**BT_3725, Putative outer membrane protein in Bacteroides thetaiotaomicron [Q8A1E1]**

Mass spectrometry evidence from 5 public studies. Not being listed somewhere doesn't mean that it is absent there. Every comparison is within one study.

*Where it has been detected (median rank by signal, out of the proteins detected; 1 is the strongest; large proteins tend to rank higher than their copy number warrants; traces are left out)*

* cultured cells: no. 680 of 1900 (4 studies, 540 to 960)
* cultured cells (Bacteroides thetaiotaomicron with Agathobacter rectalis): no. 1100 of 2000 (1 study)

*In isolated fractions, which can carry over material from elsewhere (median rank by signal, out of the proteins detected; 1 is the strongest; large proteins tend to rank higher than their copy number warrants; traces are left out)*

* cultured cells, membranes: no. 150 of 3200 (1 study)